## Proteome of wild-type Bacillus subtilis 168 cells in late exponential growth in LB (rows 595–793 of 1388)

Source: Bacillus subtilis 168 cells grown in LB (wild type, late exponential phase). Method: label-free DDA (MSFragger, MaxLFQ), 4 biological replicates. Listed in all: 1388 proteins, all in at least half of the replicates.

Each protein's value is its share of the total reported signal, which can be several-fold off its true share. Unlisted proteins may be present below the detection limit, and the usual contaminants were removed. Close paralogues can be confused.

| gene | protein | share (%) |
| --- | --- | --- |
| opuAB | Glycine betaine transport system permease protein OpuAB | 0.014 |
| cspD | Cold shock protein CspD | 0.014 |
| yojN | Uncharacterized protein YojN | 0.014 |
| ytpQ | UPF0354 protein YtpQ | 0.014 |
| chdC | Coproheme decarboxylase | 0.014 |
| purH | Bifunctional purine biosynthesis protein PurH | 0.014 |
| pgsA | CDP-diacylglycerol--glycerol-3-phosphate 3-phosphatidyltransferase | 0.014 |
| lipM | Octanoyltransferase LipM | 0.014 |
| queF | NADPH-dependent 7-cyano-7-deazaguanine reductase | 0.014 |
| patB | Cystathionine beta-lyase PatB | 0.014 |
| yacO | Putative TrmH family tRNA/rRNA methyltransferase YacO | 0.014 |
| ykoM | Uncharacterized HTH-type transcriptional regulator YkoM | 0.014 |
| rlmN | Probable dual-specificity RNA methyltransferase RlmN | 0.014 |
| sdaAB | Probable L-serine dehydratase, beta chain | 0.014 |
| ymcA | Uncharacterized protein YmcA | 0.014 |
| ydjO | Uncharacterized protein YdjO | 0.013 |
| yqeH | Uncharacterized protein YqeH | 0.013 |
| yvrD | Uncharacterized oxidoreductase YvrD | 0.013 |
| bdbD | Disulfide bond formation protein D | 0.013 |
| moaB | Molybdenum cofactor biosynthesis protein B | 0.013 |
| disA | DNA integrity scanning protein DisA | 0.013 |
| ywrO | General stress protein 14 | 0.013 |
| bdr | Bacilliredoxin reductase Bdr | 0.013 |
| glcD | Glycolate oxidase subunit GlcD | 0.013 |
| lon1 | Lon protease 1 | 0.013 |
| yitL | Uncharacterized protein YitL | 0.013 |
| yurQ | Uncharacterized protein YurQ | 0.013 |
| dctA | C4-dicarboxylate transport protein | 0.013 |
| feuA | Iron-uptake system-binding protein | 0.013 |
| nrdE | Ribonucleoside-diphosphate reductase subunit alpha | 0.013 |
| yrrS | Uncharacterized membrane protein YrrS | 0.013 |
| mtaB | Threonylcarbamoyladenosine tRNA methylthiotransferase MtaB | 0.013 |
| wapA | tRNA nuclease WapA | 0.013 |
| mnmA | tRNA-specific 2-thiouridylase MnmA | 0.013 |
| yxjG | Uncharacterized protein YxjG | 0.013 |
| cheW | Chemotaxis protein CheW | 0.013 |
| rsmG | Ribosomal RNA small subunit methyltransferase G | 0.013 |
| ktrC | Ktr system potassium uptake protein C | 0.013 |
| gcvPA | Probable glycine dehydrogenase (decarboxylating) subunit 1 | 0.013 |
| metN | Methionine import ATP-binding protein MetN | 0.013 |
| yfmL | Probable ATP-dependent RNA helicase YfmL | 0.013 |
| dps | General stress protein 20U | 0.012 |
| ylyB | Uncharacterized RNA pseudouridine synthase YlyB | 0.012 |
| hslO | 33 kDa chaperonin | 0.012 |
| ywlE | Protein-arginine-phosphatase | 0.012 |
| hemAT | Heme-based aerotactic transducer HemAT | 0.012 |
| mcpB | Methyl-accepting chemotaxis protein McpB | 0.012 |
| sufU | Zinc-dependent sulfurtransferase SufU | 0.012 |
| xylA | Xylose isomerase | 0.012 |
| ymxG | Uncharacterized zinc protease YmxG | 0.012 |
| yugK | Probable NADH-dependent butanol dehydrogenase 2 | 0.012 |
| yaaR | Uncharacterized protein YaaR | 0.012 |
| nusB | Transcription antitermination protein NusB | 0.012 |
| purB | Adenylosuccinate lyase | 0.012 |
| cheA | Chemotaxis protein CheA | 0.012 |
| secY | Protein translocase subunit SecY | 0.012 |
| yhcQ | Spore coat protein F-like protein YhcQ | 0.012 |
| yvrH | Transcriptional regulatory protein YvrH | 0.012 |
| clpE | ATP-dependent Clp protease ATP-binding subunit ClpE | 0.012 |
| bfmBC | Dihydrolipoyl dehydrogenase | 0.012 |
| dxr | 1-deoxy-D-xylulose 5-phosphate reductoisomerase | 0.012 |
| gspA | General stress protein A | 0.012 |
| mcpA | Methyl-accepting chemotaxis protein McpA | 0.012 |
| ohrA | Organic hydroperoxide resistance protein OhrA | 0.012 |
| ywnA | Putative HTH-type transcriptional regulator YwnA | 0.012 |
| ywnH | Putative phosphinothricin acetyltransferase YwnH | 0.012 |
| yjcH | Uncharacterized protein YjcH | 0.012 |
| ywpF | Uncharacterized protein YwpF | 0.012 |
| ppnKA | NAD kinase 1 | 0.012 |
| yusU | Uncharacterized protein YusU | 0.012 |
| yisK | Oxaloacetate tautomerase YisK | 0.011 |
| ytcI | Uncharacterized acyl--CoA ligase YtcI | 0.011 |
| ypjD | Uncharacterized protein YpjD | 0.011 |
| phoE | Uncharacterized phosphatase PhoE | 0.011 |
| tasA | Major biofilm matrix component | 0.011 |
| yonI | SPbeta prophage-derived uncharacterized protein YonI | 0.011 |
| ispE | 4-diphosphocytidyl-2-C-methyl-D-erythritol kinase | 0.011 |
| xpt | Xanthine phosphoribosyltransferase | 0.011 |
| metC | Cystathionine beta-lyase MetC | 0.011 |
| greA | Transcription elongation factor GreA | 0.011 |
| recR | Recombination protein RecR | 0.011 |
| comA | Transcriptional regulatory protein ComA | 0.011 |
| swrC | Swarming motility protein SwrC | 0.011 |
| trmK | tRNA (adenine(22)-N(1))-methyltransferase | 0.011 |
| pncA | Uncharacterized isochorismatase family protein PncA | 0.011 |
| mutSB | Putative endonuclease MutS2 | 0.011 |
| argR | Arginine repressor | 0.011 |
| phoH | PhoH-like protein | 0.011 |
| yvyF | Uncharacterized protein YvyF | 0.011 |
| sspE | Small, acid-soluble spore protein gamma-type | 0.011 |
| rlmP | 23S rRNA (guanosine(2553)-2'-O)-methyltransferase RlmP | 0.011 |
| rpmE2 | Large ribosomal subunit protein bL31B | 0.011 |
| ponA | Penicillin-binding protein 1A/1B | 0.011 |
| adeC | Adenine deaminase | 0.011 |
| tagF | Teichoic acid poly(glycerol phosphate) polymerase | 0.011 |
| iolA | Malonate-semialdehyde dehydrogenase | 0.011 |
| pepA | Probable cytosol aminopeptidase | 0.011 |
| yknW | Membrane protein YknW | 0.011 |
| cysC | Probable adenylyl-sulfate kinase | 0.011 |
| lysA | Diaminopimelate decarboxylase | 0.011 |
| yloV | Protein YloV | 0.011 |
| tagT | Polyisoprenyl-teichoic acid--peptidoglycan teichoic acid transferase TagT | 0.011 |
| fhuD | Iron(3+)-hydroxamate-binding protein FhuD | 0.011 |
| yfmP | HTH-type transcriptional regulator YfmP | 0.011 |
| dck | Deoxyadenosine/deoxycytidine kinase | 0.011 |
| yqiG | Probable NADH-dependent flavin oxidoreductase YqiG | 0.011 |
| immR | HTH-type transcriptional regulator ImmR | 0.011 |
| ffh | Signal recognition particle protein | 0.011 |
| ydhE | Uncharacterized UDP-glucosyltransferase YdhE | 0.011 |
| yqhT | Uncharacterized peptidase YqhT | 0.011 |
| pyrP | Uracil permease | 0.011 |
| rsbT | Serine/threonine-protein kinase RsbT | 0.011 |
| yqeK | Bis(5'-nucleosyl)-tetraphosphatase, symmetrical | 0.011 |
| fliT | Flagellar protein FliT | 0.011 |
| brxC | Monothiol bacilliredoxin BrxC | 0.01 |
| ndoA | Endoribonuclease EndoA | 0.01 |
| azoR2 | FMN-dependent NADH:quinone oxidoreductase 2 | 0.01 |
| trxA | Thioredoxin | 0.01 |
| yfkM | General stress protein 18 | 0.01 |
| yfhB | Uncharacterized isomerase YfhB | 0.01 |
| yjoB | Uncharacterized ATPase YjoB | 0.01 |
| mhqR | HTH-type transcriptional regulator MhqR | 0.01 |
| rnr | Ribonuclease R | 0.01 |
| fabD | Malonyl CoA-acyl carrier protein transacylase | 0.01 |
| rocG | Catabolic NAD-specific glutamate dehydrogenase RocG | 0.01 |
| csoR | Copper-sensing transcriptional repressor CsoR | 0.01 |
| kbl | 8-amino-7-oxononanoate synthase 1 | 0.01 |
| yjbM | GTP pyrophosphokinase YjbM | 0.01 |
| yqkF | Uncharacterized oxidoreductase YqkF | 0.01 |
| citA | Citrate synthase 1 | 0.0099 |
| relA | GTP pyrophosphokinase | 0.0099 |
| sipS | Signal peptidase I S | 0.0099 |
| yvbH | Uncharacterized protein YvbH | 0.0098 |
| ndoAI | Antitoxin EndoAI | 0.0097 |
| thiE | Thiamine-phosphate synthase | 0.0097 |
| yugH | Putative aminotransferase YugH | 0.0096 |
| htrA | Serine protease Do-like HtrA | 0.0096 |
| parC | DNA topoisomerase 4 subunit A | 0.0096 |
| ykuM | Uncharacterized HTH-type transcriptional regulator YkuM | 0.0096 |
| sppA | Putative signal peptide peptidase SppA | 0.0095 |
| ylmE | Pyridoxal phosphate homeostasis protein | 0.0095 |
| smc | Chromosome partition protein Smc | 0.0094 |
| ytpR | Putative tRNA-binding protein YtpR | 0.0094 |
| msmX | Oligosaccharides import ATP-binding protein MsmX | 0.0094 |
| aroE | Shikimate dehydrogenase (NADP(+)) | 0.0094 |
| yaaT | Stage 0 sporulation protein YaaT | 0.0094 |
| csrA | Translational regulator CsrA | 0.0093 |
| ygxA | Uncharacterized protein YgxA | 0.0093 |
| hprK | HPr kinase/phosphorylase | 0.0093 |
| purR | Purine biosynthesis transcriptional repressor PurR | 0.0093 |
| glcF | Probable glycolate oxidase iron-sulfur subunit | 0.0093 |
| ydiS | Type II restriction enzyme BsuMI component YdiS | 0.0093 |
| yfmJ | Putative NADP-dependent oxidoreductase YfmJ | 0.0092 |
| yhdN | Aldo-keto reductase YhdN | 0.0092 |
| ytjP | Putative dipeptidase YtjP | 0.0092 |
| metAA | Homoserine O-acetyltransferase | 0.0092 |
| yhfE | Putative aminopeptidase YhfE | 0.0091 |
| bfmBB | Lipoamide acyltransferase component of branched-chain alpha-keto acid dehydrogenase complex | 0.0091 |
| ycgT | Ferredoxin--NADP reductase 1 | 0.0091 |
| yozO | Uncharacterized protein YozO | 0.0091 |
| dnaI | Replicative helicase loader DnaI | 0.009 |
| gcvPB | Probable glycine dehydrogenase (decarboxylating) subunit 2 | 0.009 |
| dhaS | Putative aldehyde dehydrogenase DhaS | 0.009 |
| mcsA | Protein-arginine kinase activator protein | 0.009 |
| ywlG | UPF0340 protein YwlG | 0.009 |
| trmD | tRNA (guanine-N(1)-)-methyltransferase | 0.009 |
| yrkD | Uncharacterized protein YrkD | 0.009 |
| cheV | Chemotaxis protein CheV | 0.0089 |
| ywlC | Threonylcarbamoyl-AMP synthase | 0.0089 |
| dagK | Diacylglycerol kinase | 0.0088 |
| dhbB | Isochorismatase | 0.0088 |
| nfrA1 | FMN reductase (NADPH) | 0.0088 |
| ftsX | Cell division protein FtsX | 0.0088 |
| ytrE | ABC transporter ATP-binding protein YtrE | 0.0087 |
| dapF | Diaminopimelate epimerase | 0.0087 |
| dxs | 1-deoxy-D-xylulose-5-phosphate synthase | 0.0087 |
| yydB | Uncharacterized metallophosphoesterase-like protein YydB | 0.0087 |
| yfiV | Uncharacterized HTH-type transcriptional regulator YfiV | 0.0087 |
| nudF | ADP-ribose pyrophosphatase | 0.0086 |
| yydI | Probable peptide export ATP-binding protein YydI | 0.0086 |
| tagE | Poly(glycerol-phosphate) alpha-glucosyltransferase | 0.0086 |
| lytB | Amidase enhancer | 0.0086 |
| dbpA | ATP-dependent RNA helicase DbpA | 0.0086 |
| ydaG | General stress protein 26 | 0.0086 |
| yerH | Uncharacterized lipoprotein YerH | 0.0085 |
| coaBC | Coenzyme A biosynthesis bifunctional protein CoaBC | 0.0085 |
| yjcM | Uncharacterized protein YjcM | 0.0085 |
| ohrR | Organic hydroperoxide resistance transcriptional regulator | 0.0085 |
| yloU | Uncharacterized protein YloU | 0.0085 |
| perR | Peroxide operon regulator | 0.0083 |
| degS | Signal transduction histidine-protein kinase/phosphatase DegS | 0.0083 |
| hepS | Heptaprenyl diphosphate synthase component 1 | 0.0083 |
| yknX | Putative efflux system component YknX | 0.0083 |
| iolH | Protein IolH | 0.0083 |
| ykrA | Putative phosphatase YkrA | 0.0083 |
| spoVIF | Sporulation-specific transcription factor SpoVIF | 0.0083 |
| yxiE | Universal stress protein YxiE | 0.0083 |
| yokE | SPbeta prophage-derived uncharacterized protein YokE | 0.0083 |
| yvcI | Uncharacterized Nudix hydrolase YvcI | 0.0083 |